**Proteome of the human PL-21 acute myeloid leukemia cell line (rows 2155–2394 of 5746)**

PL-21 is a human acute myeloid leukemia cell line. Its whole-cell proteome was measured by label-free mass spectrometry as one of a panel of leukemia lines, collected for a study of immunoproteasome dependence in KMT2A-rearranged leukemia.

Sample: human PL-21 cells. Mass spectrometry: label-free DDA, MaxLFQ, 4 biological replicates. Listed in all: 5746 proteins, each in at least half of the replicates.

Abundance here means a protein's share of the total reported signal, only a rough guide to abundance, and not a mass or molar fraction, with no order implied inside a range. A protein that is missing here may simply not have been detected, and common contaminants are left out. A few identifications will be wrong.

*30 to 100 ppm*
symbol,protein name
AAK1,AP2-associated protein kinase 1
ACOT13,Acyl-coenzyme A thioesterase 13
ACSL3,Fatty acid CoA ligase Acsl3
ACSS2,"Acetyl-coenzyme A synthetase, cytoplasmic"
AGO2,Protein argonaute-2
AK3,"GTP:AMP phosphotransferase AK3, mitochondrial"
AKAP1,"A-kinase anchor protein 1, mitochondrial"
AKAP8L,A-kinase anchor protein 8-like
AKAP9,A-kinase anchor protein 9
ANLN,Anillin
AP3M1,AP-3 complex subunit mu-1
APAF1,Apoptotic protease-activating factor 1
ARAP1,"Arf-GAP with Rho-GAP domain, ANK repeat and PH domain-containing protein 1"
ATAD1,Outer mitochondrial transmembrane helix translocase
ATP2B4,Plasma membrane calcium-transporting ATPase 4
ATP6V0A2,V-type proton ATPase 116 kDa subunit a 2
AUP1,Lipid droplet-regulating VLDL assembly factor AUP1
BCAT2,"Branched-chain-amino-acid aminotransferase, mitochondrial"
BCKDHA,"2-oxoisovalerate dehydrogenase subunit alpha, mitochondrial"
BIRC6,Dual E2 ubiquitin-conjugating enzyme/E3 ubiquitin-protein ligase BIRC6
BLM,RecQ-like DNA helicase BLM
BPTF,Nucleosome-remodeling factor subunit BPTF
BRAT1,Integrator complex assembly factor BRAT1
C2CD5,C2 domain-containing protein 5
CASP4,Caspase-4
CC2D1A,Coiled-coil and C2 domain-containing protein 1A
CCDC43,Coiled-coil domain-containing protein 43
CD2AP,CD2-associated protein
CD300A,CMRF35-like molecule 8
CDK5RAP3,CDK5 regulatory subunit-associated protein 3
CFDP1,Craniofacial development protein 1
CGGBP1,CGG triplet repeat-binding protein 1
CHAF1A,Chromatin assembly factor 1 subunit A
CHCHD7,Coiled-coil-helix-coiled-coil-helix domain-containing protein 7
CHD2,Chromodomain-helicase-DNA-binding protein 2
CIP2A,Protein CIP2A
CNOT9,CCR4-NOT transcription complex subunit 9
COASY,Bifunctional coenzyme A synthase
COIL,Coilin
COPG2,Coatomer subunit gamma-2
COPS7B,COP9 signalosome complex subunit 7b
CRYBG1,Beta/gamma crystallin domain-containing protein 1
CSRP1,Cysteine and glycine-rich protein 1
CSTF2,Cleavage stimulation factor subunit 2
CSTF2T,Cleavage stimulation factor subunit 2 tau variant
CTDP1,RNA polymerase II subunit A C-terminal domain phosphatase
CUL5,Cullin-5
CUX1,Homeobox protein cut-like 1
CWC22,Pre-mRNA-splicing factor CWC22 homolog
DBR1,Lariat debranching enzyme
DCAF13,DDB1- and CUL4-associated factor 13
DCUN1D1,DCN1-like protein 1
DDX41,Probable ATP-dependent RNA helicase DDX41
DHCR7,7-dehydrocholesterol reductase
DIAPH3,Protein diaphanous homolog 3
DICER1,Endoribonuclease Dicer
DNAJC5,DnaJ homolog subfamily C member 5
DOCK10,Dedicator of cytokinesis protein 10
DPP7,Dipeptidyl peptidase 2
DR1,Protein Dr1
DUSP3,Dual specificity protein phosphatase 3
DYNLRB1,Dynein light chain roadblock-type 1
EDC3,Enhancer of mRNA-decapping protein 3
EIF2B2,Translation initiation factor eIF2B subunit beta
EIF4G3,Eukaryotic translation initiation factor 4 gamma 3
ERGIC3,Endoplasmic reticulum-Golgi intermediate compartment protein 3
FAM136A,Protein FAM136A
FANCD2,Fanconi anemia group D2 protein
FLYWCH2,FLYWCH family member 2
FRG1,Protein FRG1
GABARAP,Gamma-aminobutyric acid receptor-associated protein
GALNT7,N-acetylgalactosaminyltransferase 7
GCLM,Glutamate--cysteine ligase regulatory subunit
GDE1,Glycerophosphodiester phosphodiesterase 1
GIT1,ARF GTPase-activating protein GIT1
GMDS,"GDP-mannose 4,6 dehydratase"
GNAI3,Guanine nucleotide-binding protein G(i) subunit alpha-3
GNS,N-acetylglucosamine-6-sulfatase
GOPC,Golgi-associated PDZ and coiled-coil motif-containing protein
GPX4,Phospholipid hydroperoxide glutathione peroxidase GPX4
GTPBP1,GTP-binding protein 1
HAGH,"Hydroxyacylglutathione hydrolase, mitochondrial"
HDHD2,Haloacid dehalogenase-like hydrolase domain-containing protein 2
HIRIP3,HIRA-interacting protein 3
HMBS,Porphobilinogen deaminase
HSD17B12,Very-long-chain 3-oxoacyl-CoA reductase
HSPA14,Heat shock 70 kDa protein 14
HSPBP1,Hsp70-binding protein 1
IGBP1,Immunoglobulin-binding protein 1
IGF2BP3,Insulin-like growth factor 2 mRNA-binding protein 3
IPO11,Importin-11
IRAK4,Interleukin-1 receptor-associated kinase 4
LAMTOR1,Ragulator complex protein LAMTOR1
LARP4B,La-related protein 4B
LEMD2,LEM domain-containing protein 2
LIMA1,LIM domain and actin-binding protein 1
LSG1,Large subunit GTPase 1 homolog
LSM12,Protein LSM12
LUZP1,Leucine zipper protein 1
MAGED2,Melanoma-associated antigen D2
MCCC1,"Methylcrotonoyl-CoA carboxylase subunit alpha, mitochondrial"
MCTS1,Malignant T-cell-amplified sequence 1
MEPCE,7SK snRNA methylphosphate capping enzyme
METTL3,N(6)-adenosine-methyltransferase catalytic subunit METTL3
MFAP1,Microfibrillar-associated protein 1
MGLL,Monoglyceride lipase
MIA2,Melanoma inhibitory activity protein 2
MORF4L1,Mortality factor 4-like protein 1
MRI1,Methylthioribose-1-phosphate isomerase
MRPL37,Large ribosomal subunit protein mL37
MRPL38,Large ribosomal subunit protein mL38
MRPS31,Small ribosomal subunit protein mS31
MRPS34,Small ribosomal subunit protein mS34
MSTO1,Protein misato homolog 1
NADK2,"NAD kinase 2, mitochondrial"
NBEAL2,Neurobeachin-like protein 2
NBN,Nibrin
NDC80,Kinetochore protein NDC80 homolog
NDUFAF4,NADH dehydrogenase [ubiquinone] 1 alpha subcomplex assembly factor 4
NDUFB6,NADH dehydrogenase [ubiquinone] 1 beta subcomplex subunit 6
NDUFB9,NADH dehydrogenase [ubiquinone] 1 beta subcomplex subunit 9
NDUFV3,"NADH dehydrogenase [ubiquinone] flavoprotein 3, mitochondrial"
NEDD8,NEDD8 ubiquitin like modifier
NOL11,Nucleolar protein 11
NOP16,Nucleolar protein 16
NSD3,Histone-lysine N-methyltransferase NSD3
NUP188,Nucleoporin NUP188
NUP43,Nucleoporin Nup43
NUP88,Nuclear pore complex protein Nup88
NUSAP1,Nucleolar and spindle-associated protein 1
OGFOD1,Prolyl 3-hydroxylase OGFOD1
OTUD6B,Deubiquitinase OTUD6B
PAF1,RNA polymerase II-associated factor 1 homolog
PAK1IP1,p21-activated protein kinase-interacting protein 1
PALM2AKAP2,PALM2-AKAP2 fusion protein
PCCA,"Propionyl-CoA carboxylase alpha chain, mitochondrial"
PCK2,"Phosphoenolpyruvate carboxykinase [GTP], mitochondrial"
PDHX,"Pyruvate dehydrogenase protein X component, mitochondrial"
PDIA5,Protein disulfide-isomerase A5
PECAM1,Platelet endothelial cell adhesion molecule
PEF1,Peflin
PELO,Protein pelota homolog
PEX14,Peroxisomal membrane protein PEX14
PFDN4,Prefoldin subunit 4
PFKP,"ATP-dependent 6-phosphofructokinase, platelet type"
PHRF1,PHD and RING finger domain-containing protein 1
PI4KA,Phosphatidylinositol 4-kinase alpha
PIGS,GPI-anchor transamidase component PIGS
PITHD1,PITH domain-containing protein 1
PITRM1,"Presequence protease, mitochondrial"
POLDIP2,Polymerase delta-interacting protein 2
POLRMT,"DNA-directed RNA polymerase, mitochondrial"
PPIL4,Peptidyl-prolyl cis-trans isomerase-like 4
PPP1CB,Serine/threonine-protein phosphatase PP1-beta catalytic subunit
PPP1CC,Serine/threonine-protein phosphatase PP1-gamma catalytic subunit
PPP1R10,Serine/threonine-protein phosphatase 1 regulatory subunit 10
PPP1R9B,Neurabin-2
PPP2R1B,Serine/threonine-protein phosphatase 2A 65 kDa regulatory subunit A beta isoform
PPP4R3A,Serine/threonine-protein phosphatase 4 regulatory subunit 3A
PRCP,Lysosomal Pro-X carboxypeptidase
PREB,Guanine nucleotide-exchange factor SEC12
PRIM1,DNA primase small subunit
PRKAA1,5'-AMP-activated protein kinase catalytic subunit alpha-1
PRKAR2A,cAMP-dependent protein kinase type II-alpha regulatory subunit
PRPSAP2,Phosphoribosyl pyrophosphate synthase-associated protein 2
PSMB5,Proteasome subunit beta type-5
PSME3IP1,PSME3-interacting protein
PSMF1,Proteasome inhibitor PI31 subunit
PSMG1,Proteasome assembly chaperone 1
PSPH,Phosphoserine phosphatase
PTGES2,Prostaglandin E synthase 2
PTPN23,Tyrosine-protein phosphatase non-receptor type 23
QDPR,Dihydropteridine reductase
RAB21,Ras-related protein Rab-21
RABGGTA,Geranylgeranyl transferase type-2 subunit alpha
RALA,Ras-related protein Ral-A
RFTN1,Raftlin
RHOT2,Mitochondrial Rho GTPase 2
RPL7L1,Ribosomal protein uL30-like
RREB1,Ras-responsive element-binding protein 1
RRP7A,Ribosomal RNA-processing protein 7 homolog A
RSF1,Remodeling and spacing factor 1
S100A9,Protein S100-A9
SASH3,SAM and SH3 domain-containing protein 3
SBDS,Ribosome maturation protein SBDS
SCFD1,Sec1 family domain-containing protein 1
SCO1,"Protein SCO1 homolog, mitochondrial"
SEC23A,Protein transport protein Sec23A
SEH1L,Nucleoporin SEH1
SEL1L,Protein sel-1 homolog 1
SETD3,Actin-histidine N-methyltransferase
SMPD4,Sphingomyelin phosphodiesterase 4
SPEN,Msx2-interacting protein
SPG21,Maspardin
SPG7,Mitochondrial inner membrane m-AAA protease component paraplegin
SQLE,Squalene monooxygenase
SRGN,Serglycin
STAMBP,STAM-binding protein
STAU2,Double-stranded RNA-binding protein Staufen homolog 2
STXBP3,Syntaxin-binding protein 3
SUGP2,SURP and G-patch domain-containing protein 2
SYAP1,Synapse-associated protein 1
TACC1,Transforming acidic coiled-coil-containing protein 1
TAX1BP1,Tax1-binding protein 1
TBC1D5,TBC1 domain family member 5
TBXAS1,Thromboxane-A synthase
TESC,Calcineurin B homologous protein 3
TFIP11,Tuftelin-interacting protein 11
THUMPD1,THUMP domain-containing protein 1
THYN1,Thymocyte nuclear protein 1
TIA1,Cytotoxic granule associated RNA binding protein TIA1
TIMM10,Mitochondrial import inner membrane translocase subunit Tim10
TM9SF4,Transmembrane 9 superfamily member 4
TMED4,Transmembrane emp24 domain-containing protein 4
TNPO2,Transportin-2
TOMM5,Mitochondrial import receptor subunit TOM5 homolog
TP53BP1,TP53-binding protein 1
TTF2,Transcription termination factor 2
TUBGCP2,Gamma-tubulin complex component 2
UBE2Q1,Ubiquitin-conjugating enzyme E2 Q1
UBXN4,UBX domain-containing protein 4
UFD1,Ubiquitin recognition factor in ER-associated degradation protein 1
USP19,Ubiquitin carboxyl-terminal hydrolase 19
USP48,Ubiquitin carboxyl-terminal hydrolase 48
UTP15,U3 small nucleolar RNA-associated protein 15 homolog
UTP4,U3 small nucleolar RNA-associated protein 4 homolog
UTP6,U3 small nucleolar RNA-associated protein 6 homolog
VAC14,Protein VAC14 homolog
VIRMA,Protein virilizer homolog
VPS18,Vacuolar protein sorting-associated protein 18 homolog
VPS26B,Vacuolar protein sorting-associated protein 26B
VPS4A,Vacuolar protein sorting-associated protein 4A
VWA8,von Willebrand factor A domain-containing protein 8
WASHC5,WASH complex subunit 5
WDR74,WD repeat-containing protein 74
WDR77,Methylosome protein WDR77
ZC3H14,Zinc finger CCCH domain-containing protein 14
ZC3HC1,Zinc finger C3HC-type protein 1
ZNF143,Zinc finger protein 143
ZNRD2,Protein ZNRD2